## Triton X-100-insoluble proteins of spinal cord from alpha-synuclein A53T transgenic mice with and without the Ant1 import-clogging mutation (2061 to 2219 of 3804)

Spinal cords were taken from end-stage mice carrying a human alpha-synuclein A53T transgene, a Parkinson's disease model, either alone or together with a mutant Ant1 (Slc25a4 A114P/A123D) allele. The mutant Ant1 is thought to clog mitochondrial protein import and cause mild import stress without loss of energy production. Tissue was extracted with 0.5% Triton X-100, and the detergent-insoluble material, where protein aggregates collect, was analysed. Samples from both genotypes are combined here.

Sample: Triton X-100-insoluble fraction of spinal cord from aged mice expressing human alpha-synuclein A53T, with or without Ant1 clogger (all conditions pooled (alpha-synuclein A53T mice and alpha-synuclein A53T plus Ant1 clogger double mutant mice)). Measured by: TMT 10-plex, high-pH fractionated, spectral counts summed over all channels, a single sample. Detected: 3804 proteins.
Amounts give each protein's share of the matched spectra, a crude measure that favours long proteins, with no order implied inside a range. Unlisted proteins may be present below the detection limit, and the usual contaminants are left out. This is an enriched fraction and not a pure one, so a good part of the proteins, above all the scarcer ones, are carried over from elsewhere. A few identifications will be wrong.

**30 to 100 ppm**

| symbol | description | known location |
| --- | --- | --- |
| Abcg2 | Broad substrate specificity ATP-binding cassette transporter ABCG2 | cell membrane and apical cell membrane |
| Abhd16a | Phosphatidylserine lipase ABHD16A | membrane |
| Actn3 | Alpha-actinin-3 |  |
| Actr3b | Actin-related protein 3B | cytoplasm and cytoskeleton |
| Adar | Double-stranded RNA-specific adenosine deaminase | cytoplasm and nucleus |
| Agfg1 | Arf-GAP domain and FG repeat-containing protein 1 | nucleus and cytoplasmic vesicle |
| Agpat5 | 1-acyl-sn-glycerol-3-phosphate acyltransferase epsilon | endoplasmic reticulum and nucleus |
| Ahctf1 | Protein ELYS | chromosome and centromere |
| Anapc5 | Anaphase-promoting complex subunit 5 | nucleus and cytoplasm |
| Apeh | Acylamino-acid-releasing enzyme | cytoplasm |
| Apoo | MICOS complex subunit Mic26 | mitochondrion and endoplasmic reticulum |
| Appl1 | DCC-interacting protein 13-alpha | early endosome membrane and nucleus |
| Arcn1 | Coatomer subunit delta | cytoplasm and Golgi |
| Arfgap1 | ADP-ribosylation factor GTPase-activating protein 1 | cytoplasm and Golgi |
| Arhgap44 | Rho GTPase-activating protein 44 | cell projection and dendritic spine |
| Atp6ap2 | Renin receptor | endoplasmic reticulum and lysosome |
| Bag5 | BAG family molecular chaperone regulator 5 |  |
| Baiap2 | BAR/IMD domain-containing adapter protein 2 | cytoplasm and membrane |
| Blvrb | Flavin reductase (NADPH) | cytoplasm |
| Bphl | Serine hydrolase BPHL | mitochondrion |
| Cadm2 | Cell adhesion molecule 2 | cell membrane and synapse |
| Camkk1 | Calcium/calmodulin-dependent protein kinase kinase 1 | cytoplasm and nucleus |
| Cars1 | Cysteine--tRNA ligase, cytoplasmic | cytoplasm |
| Cc2d1b | Coiled-coil and C2 domain-containing protein 1B | nucleus |
| Ccdc127 | Coiled-coil domain-containing protein 127 |  |
| Ccdc47 | PAT complex subunit CCDC47 | endoplasmic reticulum and rough endoplasmic reticulum membrane |
| Cdr2l | Cerebellar degeneration-related protein 2-like |  |
| Chordc1 | Cysteine and histidine-rich domain-containing protein 1 |  |
| Ckm | Creatine kinase M-type | cytoplasm |
| Clcn6 | H(+)/Cl(-) exchange transporter 6 | late endosome membrane |
| Copg1 | Coatomer subunit gamma-1 | cytoplasm and cytosol |
| Coro1b | Coronin-1B | cytoplasm and cytoskeleton |
| Crat | Carnitine O-acetyltransferase | endoplasmic reticulum and peroxisome |
| Crtac1 | Cartilage acidic protein 1 | secreted and extracellular space |
| Csnk1d | Casein kinase I isoform delta | cytoplasm and nucleus |
| Csnk1g3 | Casein kinase I isoform gamma-3 | cytoplasm |
| Cul4b | Cullin-4B | cytoplasm and nucleus |
| Dap3 | Small ribosomal subunit protein mS29 | mitochondrion |
| Dcun1d1 | DCN1-like protein 1 | nucleus and cytoplasm |
| Ddx21 | Nucleolar RNA helicase 2 | nucleus and nucleolus |
| Ddx39b | Spliceosome RNA helicase Ddx39b | nucleus and cytoplasm |
| Ddx46 | Probable ATP-dependent RNA helicase DDX46 | nucleus and cajal body |
| Decr1 | 2,4-dienoyl-CoA reductase [(3E)-enoyl-CoA-producing], mitochondrial | mitochondrion |
| Dgke | Diacylglycerol kinase epsilon | membrane and cytoplasm |
| Dhrs7b | Dehydrogenase/reductase SDR family member 7B | endoplasmic reticulum |
| Dlgap3 | Disks large-associated protein 3 | cell membrane and postsynaptic density |
| Dnajc10 | DnaJ homolog subfamily C member 10 | endoplasmic reticulum |
| Dnajc16 | DnaJ homolog subfamily C member 16 | endoplasmic reticulum |
| Dnajc5 | DnaJ homolog subfamily C member 5 | cytoplasm and cytosol |
| Efr3a | Protein EFR3 homolog A | cell membrane and cytoplasm |
| Epn1 | Epsin-1 | cytoplasm and cell membrane |
| Farsb | Phenylalanine--tRNA ligase beta subunit | cytoplasm |
| Fbxo41 | F-box only protein 41 |  |
| Fermt2 | Fermitin family homolog 2 | cytoplasm and cell cortex |
| Frmd4a | FERM domain-containing protein 4A | cytoplasm and cytoskeleton |
| Gad2 | Glutamate decarboxylase 2 | cytoplasm and cytosol |
| Gclm | Glutamate--cysteine ligase regulatory subunit |  |
| Gdap1l1 | Ganglioside-induced differentiation-associated protein 1-like 1 |  |
| Gna12 | Guanine nucleotide-binding protein subunit alpha-12 | cell membrane and lateral cell membrane |
| Gpd1l | Glycerol-3-phosphate dehydrogenase 1-like protein | cytoplasm |
| Gpm6a | Neuronal membrane glycoprotein M6-a | cell membrane and cell projection |
| Gpx1 | Glutathione peroxidase 1 | cytoplasm and mitochondrion |
| Guk1 | Guanylate kinase | photoreceptor inner segment and cytoplasm |
| Hacd2 | Very-long-chain (3R)-3-hydroxyacyl-CoA dehydratase 2 | endoplasmic reticulum |
| HC | MAb 110 heavy chain |  |
| Hibadh | 3-hydroxyisobutyrate dehydrogenase, mitochondrial | mitochondrion |
| Hpx | Hemopexin | secreted |
| Iars2 | Isoleucine--tRNA ligase, mitochondrial | mitochondrion |
| Ifit1 | Antiviral innate immune response effector IFIT1 | cytoplasm |
| Ipo4 | Importin-4 | cytoplasm and nucleus |
| Iqgap1 | Ras GTPase-activating-like protein IQGAP1 | cell membrane and nucleus |
| Itgav | Integrin alpha-V | cell membrane and cell junction |
| Itm2c | Integral membrane protein 2C | lysosome and cell membrane |
| Kifbp | KIF-binding protein | cytoplasm and cytoskeleton |
| Lcmt1 | Leucine carboxyl methyltransferase 1 |  |
| Lgmn | Legumain | lysosome |
| Lrrc47 | Leucine-rich repeat-containing protein 47 |  |
| M6pr | Cation-dependent mannose-6-phosphate receptor | lysosome |
| Mapk8ip1 | C-Jun-amino-terminal kinase-interacting protein 1 | cytoplasm and perinuclear region |
| Mark1 | Serine/threonine-protein kinase MARK1 | cell membrane and cytoplasm |
| Mbnl2 | Muscleblind-like protein 2 | nucleus and cytoplasm |
| Mctp1 | Multiple C2 and transmembrane domain-containing protein 1 | cytoplasmic vesicle and secretory vesicle |
| Micall1 | MICAL-like protein 1 | recycling endosome membrane and late endosome membrane |
| Micu3 | Calcium uptake protein 3, mitochondrial | mitochondrion |
| Miga1 | Mitoguardin 1 | mitochondrion |
| Mink1 | Misshapen-like kinase 1 | cytoplasm and postsynaptic density |
| Mon2 | Protein MON2 homolog | early endosome membrane |
| Mrpl23 | Large ribosomal subunit protein uL23m | mitochondrion |
| Mrpl24 | Large ribosomal subunit protein uL24m | mitochondrion |
| Mrpl3 | Large ribosomal subunit protein uL3m | mitochondrion |
| Mtmr2 | Phosphatidylinositol-3,5-bisphosphate 3-phosphatase MTMR2 | cytoplasm and early endosome membrane |
| Naxe | NAD(P)H-hydrate epimerase | mitochondrion and secreted |
| Ncstn | Nicastrin | membrane and cytoplasmic vesicle membrane |
| Ngef | Ephexin-1 | cytoplasm and membrane |
| Nlgn2 | Neuroligin-2 | cell membrane and postsynaptic cell membrane |
| Nt5c3a | Cytosolic 5'-nucleotidase 3A | cytoplasm |
| Nup98 | Nuclear pore complex protein Nup98-Nup96 | nucleus and nuclear pore complex |
| Ociad1 | OCIA domain-containing protein 1 | endosome |
| Pank4 | 4'-phosphopantetheine phosphatase | cytoplasm |
| Pdlim5 | PDZ and LIM domain protein 5 | postsynaptic density and presynapse |
| Pdxp | Chronophin | cytoplasm and cytosol |
| Pex14 | Peroxisomal membrane protein PEX14 | peroxisome |
| Pgls | 6-phosphogluconolactonase | cytoplasm |
| Phka1 | Phosphorylase b kinase regulatory subunit alpha, skeletal muscle isoform | cell membrane |
| Pigs | GPI-anchor transamidase component PIGS | endoplasmic reticulum |
| Pithd1 | PITH domain-containing protein 1 | cytoplasm |
| Plpp3 | Phospholipid phosphatase 3 | cell membrane and basolateral cell membrane |
| Pmm1 | Phosphomannomutase 1 | cytoplasm |
| Ppa2 | Inorganic pyrophosphatase 2, mitochondrial | mitochondrion |
| Ppil1 | Peptidyl-prolyl cis-trans isomerase-like 1 | nucleus |
| Ppp2r5c | Serine/threonine-protein phosphatase 2A 56 kDa regulatory subunit gamma isoform | nucleus and chromosome |
| Ppt1 | Palmitoyl-protein thioesterase 1 | lysosome and secreted |
| Pptc7 | Protein phosphatase PTC7 homolog | mitochondrion |
| Prickle2 | Prickle-like protein 2 | nucleus |
| Prmt1 | Protein arginine N-methyltransferase 1 | nucleus and nucleoplasm |
| Prmt5 | Protein arginine N-methyltransferase 5 | cytoplasm and nucleus |
| Prps2 | Ribose-phosphate pyrophosphokinase 2 |  |
| Psma2 | Proteasome subunit alpha type-2 | cytoplasm and nucleus |
| Psmb3 | Proteasome subunit beta type-3 | cytoplasm and nucleus |
| Psmd8 | 26S proteasome non-ATPase regulatory subunit 8 |  |
| Ptpmt1 | Phosphatidylglycerophosphatase and protein-tyrosine phosphatase 1 | mitochondrion |
| Rab24 | Ras-related protein Rab-24 | cytoplasm and cytosol |
| Rad21 | Double-strand-break repair protein rad21 homolog | nucleus and chromosome |
| Rae1 | mRNA export factor | cytoplasm and nucleus |
| Rapgef2 | Rap guanine nucleotide exchange factor 2 | cytoplasm and perinuclear region |
| Rb1cc1 | RB1-inducible coiled-coil protein 1 | nucleus and cytoplasm |
| Rraga | Ras-related GTP-binding protein A | cytoplasm and nucleus |
| Rsl1d1 | Ribosomal L1 domain-containing protein 1 | nucleus and nucleolus |
| Ryr2 | Ryanodine receptor 2 | sarcoplasmic reticulum membrane |
| Sart3 | Spliceosome associated factor 3, U4/U6 recycling protein | nucleus and nucleoplasm |
| Scrn3 | Secernin-3 |  |
| Scyl1 | N-terminal kinase-like protein | cytoplasm and cytoskeleton |
| Sec24c | SEC24 homolog C, COPII coat complex component |  |
| Sec63 | Translocation protein SEC63 homolog | endoplasmic reticulum |
| Seh1l | Nucleoporin SEH1 | chromosome and centromere |
| Sh3glb2 | Endophilin-B2 | cytoplasm |
| Sik3 | Serine/threonine-protein kinase SIK3 | cytoplasm |
| Snrnp40 | U5 small nuclear ribonucleoprotein 40 kDa protein | nucleus |
| Spag1 | Sperm-associated antigen 1 | cytoplasm and dynein axonemal particle |
| Spire1 | Protein spire homolog 1 | cytoplasm and cytoskeleton |
| Stat1 | Signal transducer and activator of transcription 1 | cytoplasm and nucleus |
| Stk24 | Serine/threonine-protein kinase 24 | cytoplasm and nucleus |
| Stx1a | Syntaxin-1A | cytoplasmic vesicle and secretory vesicle |
| Stx7 | Syntaxin-7 | early endosome membrane |
| Sult4a1 | Sulfotransferase 4A1 | cytoplasm |
| Supt5h | Transcription elongation factor SPT5 | nucleus |
| Synpo | Synaptopodin | cytoplasm and cytoskeleton |
| U2af2 | Splicing factor U2AF 65 kDa subunit | nucleus |
| Ube2k | Ubiquitin-conjugating enzyme E2 K | cytoplasm |
| Ufl1 | E3 UFM1-protein ligase 1 | endoplasmic reticulum and cytoplasm |
| Unc13c | Protein unc-13 homolog C | cytoplasm and membrane |
| Vps13c | Intermembrane lipid transfer protein VPS13C | mitochondrion and lipid droplet |
| Vps45 | Vacuolar protein sorting-associated protein 45 | Golgi and endosome membrane |
| Vps4a | Vacuolar protein sorting-associated protein 4A | late endosome membrane and midbody |
| Washc2 | WASH complex subunit 2 | early endosome membrane and cell membrane |
| Washc5 | WASH complex subunit 5 | cytoplasm and cytosol |
| Wbp2 | WW domain-binding protein 2 | cytoplasm and nucleus |
| Wrnip1 | ATPase WRNIP1 | nucleus and cytoplasm |
| Xab2 | Pre-mRNA-splicing factor SYF1 | nucleus |